Protein kinase domain-containing protein (VIT_14s0006g01080), Vitis vinifera [F6HSJ4]

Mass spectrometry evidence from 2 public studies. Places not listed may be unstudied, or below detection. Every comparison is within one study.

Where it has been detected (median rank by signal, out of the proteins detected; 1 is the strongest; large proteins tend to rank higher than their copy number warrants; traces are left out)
- leaf petiole	#680 of 3900 (1 study)
- leaf petiole (Vitis vinifera with Grapevine red blotch virus)	#720 of 4000 (1 study)
- berry mesocarp	#750 of 1400 (1 study)
- leaf (Vitis vinifera with Grapevine red blotch virus)	#1800 of 3000 (1 study)
- leaf	#2000 of 2900 (1 study)